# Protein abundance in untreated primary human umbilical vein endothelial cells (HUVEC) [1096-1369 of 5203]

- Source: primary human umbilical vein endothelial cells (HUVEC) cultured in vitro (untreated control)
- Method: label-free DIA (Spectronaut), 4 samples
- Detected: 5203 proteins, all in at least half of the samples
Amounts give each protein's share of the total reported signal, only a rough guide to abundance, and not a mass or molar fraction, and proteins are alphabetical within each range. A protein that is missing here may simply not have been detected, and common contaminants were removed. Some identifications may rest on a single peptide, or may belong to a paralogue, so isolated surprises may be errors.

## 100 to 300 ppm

| symbol | protein name |
| --- | --- |
| ABCB6 | ATP-binding cassette sub-family B member 6 |
| ABCC1 | Multidrug resistance-associated protein 1 |
| ABCF1 | ATP-binding cassette sub-family F member 1 |
| ACAA2 | 3-ketoacyl-CoA thiolase, mitochondrial |
| ACIN1 | Apoptotic chromatin condensation inducer in the nucleus |
| ACSL3 | Fatty acid CoA ligase Acsl3 |
| ADGB | Androglobin |
| ADRM1 | Proteasomal ubiquitin receptor ADRM1 |
| AFG3L2 | Mitochondrial inner membrane m-AAA protease component AFG3L2 |
| AGPS | Alkyldihydroxyacetonephosphate synthase, peroxisomal |
| ALDH1A2 | Retinal dehydrogenase 2 |
| ANLN | Anillin |
| AP1M1 | AP-1 complex subunit mu-1 |
| AP3M1 | AP-3 complex subunit mu-1 |
| ARAP3 | Arf-GAP with Rho-GAP domain, ANK repeat and PH domain-containing protein 3 |
| ARHGAP1 | Rho GTPase-activating protein 1 |
| ARHGAP18 | Rho GTPase-activating protein 18 |
| ARMT1 | Damage-control phosphatase ARMT1 |
| ASNS | Asparagine synthetase [glutamine-hydrolyzing] |
| ATP5F1D | ATP synthase F(1) complex subunit delta, mitochondrial |
| ATP5ME | ATP synthase F(0) complex subunit e, mitochondrial |
| ATP5PF | ATP synthase peripheral stalk subunit F6, mitochondrial |
| BAZ1B | Tyrosine-protein kinase BAZ1B |
| BCAT1 | Branched-chain-amino-acid aminotransferase, cytosolic |
| BGN | Biglycan |
| BRD10 | Uncharacterized bromodomain-containing protein 10 |
| BZW2 | eIF5-mimic protein 1 |
| CARS1 | Cysteine--tRNA ligase, cytoplasmic |
| CCDC50 | Coiled-coil domain-containing protein 50 |
| CD63 | CD63 antigen |
| CD93 | Complement component C1q receptor |
| CDV3 | Protein CDV3 homolog |
| CHMP4B | Charged multivesicular body protein 4b |
| CLU | Clusterin |
| CLUH | Clustered mitochondria protein homolog |
| CNOT1 | CCR4-NOT transcription complex subunit 1 |
| CNP | 2',3'-cyclic-nucleotide 3'-phosphodiesterase |
| COPS5 | COP9 signalosome complex subunit 5 |
| COX6C | Cytochrome c oxidase subunit 6C |
| CRK | Adapter molecule crk |
| CSNK2A1 | Casein kinase II subunit alpha |
| CUL3 | Cullin-3 |
| CUL4B | Cullin-4B |
| DAD1 | Dolichyl-diphosphooligosaccharide--protein glycosyltransferase subunit DAD1 |
| DBNL | Drebrin-like protein |
| DCTN3 | Dynactin subunit 3 |
| DCUN1D5 | DCN1-like protein 5 |
| DDAH1 | N(G),N(G)-dimethylarginine dimethylaminohydrolase 1 |
| DEK | Protein DEK |
| DKC1 | H/ACA ribonucleoprotein complex subunit DKC1 |
| DLAT | Dihydrolipoyllysine-residue acetyltransferase component of pyruvate dehydrogenase complex, mitochondrial |
| DNAJB11 | DnaJ homolog subfamily B member 11 |
| DNAJC8 | DnaJ homolog subfamily C member 8 |
| DPP3 | Dipeptidyl peptidase 3 |
| DTYMK | Thymidylate kinase |
| DYNC1LI2 | Cytoplasmic dynein 1 light intermediate chain 2 |
| DYNLRB1 | Dynein light chain roadblock-type 1 |
| ECI2 | Enoyl-CoA delta isomerase 2 |
| EIF2A | Eukaryotic translation initiation factor 2A |
| EIF2AK2 | Interferon-induced, double-stranded RNA-activated protein kinase |
| ELOB | Elongin-B |
| EPHX1 | Epoxide hydrolase 1 |
| F11R | Junctional adhesion molecule A |
| FAM120B | Constitutive coactivator of peroxisome proliferator-activated receptor gamma |
| FBLIM1 | Filamin-binding LIM protein 1 |
| FDPS | Farnesyl pyrophosphate synthase |
| FEN1 | Flap endonuclease 1 |
| FER | Tyrosine-protein kinase Fer |
| FHOD1 | FH1/FH2 domain-containing protein 1 |
| FUBP3 | Far upstream element-binding protein 3 |
| GALE | UDP-glucose 4-epimerase |
| GBA1 | Lysosomal acid glucosylceramidase |
| GNPDA1 | Glucosamine-6-phosphate deaminase 1 |
| GPS1 | COP9 signalosome complex subunit 1 |
| GSTK1 | Glutathione S-transferase kappa 1 |
| GSTM3 | Glutathione S-transferase Mu 3 |
| GTF2I | General transcription factor II-I |
| GTPBP4 | GTP-binding protein 4 |
| H3C15 | Histone H3.2 |
| HADH | Hydroxyacyl-coenzyme A dehydrogenase, mitochondrial |
| HCFC1 | Host cell factor 1 |
| HDAC2 | Histone deacetylase 2 |
| HNRNPH2 | Heterogeneous nuclear ribonucleoprotein H2 |
| HOMER3 | Homer protein homolog 3 |
| HPRT1 | Hypoxanthine-guanine phosphoribosyltransferase |
| IARS2 | Isoleucine--tRNA ligase, mitochondrial |
| ITPR2 | Inositol 1,4,5-trisphosphate-gated calcium channel ITPR2 |
| LACTB | Serine beta-lactamase-like protein LACTB, mitochondrial |
| LAMC1 | Laminin subunit gamma-1 |
| LBR | Delta(14)-sterol reductase LBR |
| LEMD3 | Inner nuclear membrane protein Man1 |
| LIMA1 | LIM domain and actin-binding protein 1 |
| LUC7L2 | Putative RNA-binding protein Luc7-like 2 |
| LYPLA2 | Acyl-protein thioesterase 2 |
| M6PR | Cation-dependent mannose-6-phosphate receptor |
| MAGED2 | Melanoma-associated antigen D2 |
| MANF | Mesencephalic astrocyte-derived neurotrophic factor |
| MAPK3 | Mitogen-activated protein kinase 3 |
| MAPRE2 | Microtubule-associated protein RP/EB family member 2 |
| MARCKSL1 | MARCKS-related protein |
| MAT2B | Methionine adenosyltransferase 2 subunit beta |
| MBNL1 | Muscleblind-like protein 1 |
| MCM4 | DNA replication licensing factor MCM4 |
| MMRN2 | Multimerin-2 |
| MON2 | Protein MON2 homolog |
| MRPL24 | Large ribosomal subunit protein uL24m |
| MTAP | S-methyl-5'-thioadenosine phosphorylase |
| MTPN | Myotrophin |
| MYDGF | Myeloid-derived growth factor |
| NACAD | NAC-alpha domain-containing protein 1 |
| NAT10 | RNA cytidine acetyltransferase |
| NCAPD2 | Condensin complex subunit 1 |
| NCEH1 | Neutral cholesterol ester hydrolase 1 |
| NCSTN | Nicastrin |
| NOC2L | Nucleolar complex protein 2 homolog |
| NOC3L | Nucleolar complex protein 3 homolog |
| NOP2 | 28S rRNA (cytosine(4447)-C(5))-methyltransferase |
| NRAS | GTPase NRas |
| NSUN2 | RNA cytosine C(5)-methyltransferase NSUN2 |
| NT5E | 5'-nucleotidase |
| NUCB2 | Nucleobindin-2 |
| NUDT5 | ADP-sugar pyrophosphatase |
| NUP133 | Nuclear pore complex protein Nup133 |
| NUP155 | Nuclear pore complex protein Nup155 |
| NUP98 | Nuclear pore complex protein Nup98-Nup96 |
| OXCT1 | Succinyl-CoA:3-ketoacid coenzyme A transferase 1, mitochondrial |
| P4HA2 | Prolyl 4-hydroxylase subunit alpha-2 |
| PABPC4 | Polyadenylate-binding protein 4 |
| PACSIN2 | Protein kinase C and casein kinase substrate in neurons protein 2 |
| PALMD | Palmdelphin |
| PDHB | Pyruvate dehydrogenase E1 component subunit beta, mitochondrial |
| PDIA5 | Protein disulfide-isomerase A5 |
| PELP1 | Proline-, glutamic acid- and leucine-rich protein 1 |
| PFDN2 | Prefoldin subunit 2 |
| PFDN6 | Prefoldin subunit 6 |
| PGRMC1 | Membrane-associated progesterone receptor component 1 |
| PLBD2 | Putative phospholipase B-like 2 |
| PPM1G | Protein phosphatase 1G |
| PPP1R12A | Protein phosphatase 1 regulatory subunit 12A |
| PPT1 | Palmitoyl-protein thioesterase 1 |
| PREP | Prolyl endopeptidase |
| PRMT5 | Protein arginine N-methyltransferase 5 |
| PROCR | Endothelial protein C receptor |
| PRPSAP2 | Phosphoribosyl pyrophosphate synthase-associated protein 2 |
| PRRC1 | Protein PRRC1 |
| PSMB6 | Proteasome subunit beta type-6 |
| PSMD4 | 26S proteasome non-ATPase regulatory subunit 4 |
| PSME3 | Proteasome activator complex subunit 3 |
| PSPC1 | Paraspeckle component 1 |
| PTGR1 | Prostaglandin reductase 1 |
| PTK2 | Focal adhesion kinase 1 |
| PYCR1 | Pyrroline-5-carboxylate reductase 1, mitochondrial |
| QKI | KH domain-containing RNA-binding protein QKI |
| RAB3GAP1 | Rab3 GTPase-activating protein catalytic subunit |
| RBM14 | RNA-binding protein 14 |
| RBM39 | RNA-binding protein 39 |
| RNPS1 | RNA-binding protein with serine-rich domain 1 |
| RO60 | RNA-binding protein RO60 |
| RPA1 | Replication protein A 70 kDa DNA-binding subunit |
| RPL39/RPL39P5 | Large ribosomal subunit protein eL39 |
| S100A16 | Protein S100-A16 |
| SAR1B | Small COPII coat GTPase SAR1B |
| SEC23IP | SEC23-interacting protein |
| SERPINB8 | Serpin B8 |
| SH3BGRL | Adapter SH3BGRL |
| SLC25A22 | Mitochondrial glutamate carrier 1 |
| SLTM | SAFB-like transcription modulator |
| SMARCA5 | SWI/SNF-related matrix-associated actin-dependent regulator of chromatin subfamily A member 5 |
| SMS | Spermine synthase |
| SNRPA1 | U2 small nuclear ribonucleoprotein A' |
| SNRPD1 | Small nuclear ribonucleoprotein Sm D1 |
| SNRPF | Small nuclear ribonucleoprotein F |
| SNRPGP15 | Putative small nuclear ribonucleoprotein G-like protein 15 |
| SNX2 | Sorting nexin-2 |
| SNX6 | Sorting nexin-6 |
| SRP54 | Signal recognition particle subunit SRP54 |
| SRP72 | Signal recognition particle subunit SRP72 |
| SRRT | Serrate RNA effector molecule homolog |
| SRSF6 | Serine/arginine-rich splicing factor 6 |
| STAB1 | Stabilin-1 |
| STAG1 | Cohesin subunit SA-1 |
| STUB1 | E3 ubiquitin-protein ligase CHIP |
| STX12 | Syntaxin-12 |
| SUCLG2 | Succinate--CoA ligase [GDP-forming] subunit beta, mitochondrial |
| SULT1B1 | Sulfotransferase 1B1 |
| SUN2 | SUN domain-containing protein 2 |
| SYNE1 | Nesprin-1 |
| TECR | Very-long-chain enoyl-CoA reductase |
| TM9SF3 | Transmembrane 9 superfamily member 3 |
| TOMM70 | Mitochondrial import receptor subunit TOM70 |
| TOP2B | DNA topoisomerase 2-beta |
| TOR1AIP1 | Torsin-1A-interacting protein 1 |
| TOR1AIP2 | Torsin-1A-interacting protein 2 |
| TP53I3 | Quinone oxidoreductase PIG3 |
| TPM1 | Tropomyosin alpha-1 chain |
| TRIO | Triple functional domain protein |
| TRIP11 | Thyroid receptor-interacting protein 11 |
| TSN | Translin |
| TTYH3 | Protein tweety homolog 3 |
| TWF1 | Twinfilin-1 |
| TXNDC12 | Thioredoxin domain-containing protein 12 |
| TXNDC17 | Thioredoxin domain-containing protein 17 |
| TXNL1 | Thioredoxin-like protein 1 |
| U2AF1 | Splicing factor U2AF 35 kDa subunit |
| UAP1 | UDP-N-acetylhexosamine pyrophosphorylase |
| UBE2K | Ubiquitin-conjugating enzyme E2 K |
| UBQLN1 | Ubiquilin-1 |
| UFM1 | Ubiquitin-fold modifier 1 |
| UMPS | Uridine 5'-monophosphate synthase |
| UQCRFS1 | Cytochrome b-c1 complex subunit Rieske, mitochondrial |
| UROD | Uroporphyrinogen decarboxylase |
| USP7 | Ubiquitin carboxyl-terminal hydrolase 7 |
| VASP | Vasodilator-stimulated phosphoprotein |
| WNK1 | Serine/threonine-protein kinase WNK1 |
| XRN2 | 5'-3' exoribonuclease 2 |
| ZFR | Zinc finger RNA-binding protein |
| ZNF185 | Zinc finger protein 185 |

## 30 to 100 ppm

| gene | description |
| --- | --- |
| AAK1 | AP2-associated protein kinase 1 |
| ACAD9 | Complex I assembly factor ACAD9, mitochondrial |
| AK3 | GTP:AMP phosphotransferase AK3, mitochondrial |
| ANP32B | Acidic leucine-rich nuclear phosphoprotein 32 family member B |
| ANXA7 | Annexin A7 |
| APP | Amyloid-beta precursor protein |
| ARHGAP17 | Rho GTPase-activating protein 17 |
| ARPC1A | Actin-related protein 2/3 complex subunit 1A |
| ATP2B4 | Plasma membrane calcium-transporting ATPase 4 |
| CBR1 | Carbonyl reductase [NADPH] 1 |
| CBX3 | Chromobox protein homolog 3 |
| COPS2 | COP9 signalosome complex subunit 2 |
| CPNE1 | Copine-1 |
| CPSF6 | Cleavage and polyadenylation specificity factor subunit 6 |
| CTPS1 | CTP synthase 1 |
| CYBC1 | Cytochrome b-245 chaperone 1 |
| DIAPH1 | Protein diaphanous homolog 1 |
| DNAJC10 | DnaJ homolog subfamily C member 10 |
| EIF4A2 | Eukaryotic initiation factor 4A-II |
| FAM120A | Constitutive coactivator of PPAR-gamma-like protein 1 |
| GIMAP8 | GTPase IMAP family member 8 |
| GNL1 | Guanine nucleotide-binding protein-like 1 |
| GOLGB1 | Golgin subfamily B member 1 |
| GSS | Glutathione synthetase |
| HGS | Hepatocyte growth factor-regulated tyrosine kinase substrate |
| HMGB3 | High mobility group protein B3 |
| HPCAL1 | Hippocalcin-like protein 1 |
| IGF2R | Cation-independent mannose-6-phosphate receptor |
| LRRFIP2 | Leucine-rich repeat flightless-interacting protein 2 |
| LUZP1 | Leucine zipper protein 1 |
| MAD1L1 | Mitotic spindle assembly checkpoint protein MAD1 |
| MYH8 | Myosin-8 |
| MYO5C | Unconventional myosin-Vc |
| NAE1 | NEDD8-activating enzyme E1 regulatory subunit |
| OXSR1 | Serine/threonine-protein kinase OSR1 |
| PDCD11 | Protein RRP5 homolog |
| PDS5B | Sister chromatid cohesion protein PDS5 homolog B |
| PFDN5 | Prefoldin subunit 5 |
| PITPNB | Phosphatidylinositol transfer protein beta isoform |
| PLAA | Phospholipase A-2-activating protein |
| PLD3 | 5'-3' exonuclease PLD3 |
| PTPRB | Receptor-type tyrosine-protein phosphatase beta |
| RBM3 | RNA-binding protein 3 |
| RFC4 | Replication factor C subunit 4 |
| SAR1A | Small COPII coat GTPase SAR1A |
| SBDS | Ribosome maturation protein SBDS |
| SCCPDH | Saccharopine dehydrogenase-like oxidoreductase |
| SEC16A | Protein transport protein Sec16A |
| SMARCC2 | SWI/SNF complex subunit SMARCC2 |
| SNTB2 | Beta-2-syntrophin |
| SNU13 | NHP2-like protein 1 |
| TAX1BP3 | Tax1-binding protein 3 |
| TMEM214 | Transmembrane protein 214 |
| TOMM40 | Mitochondrial import receptor subunit TOM40 homolog |
| TRIOBP | TRIO and F-actin-binding protein |
| TRMT5 | tRNA (guanine(37)-N(1))-methyltransferase |
| WASHC4 | WASH complex subunit 4 |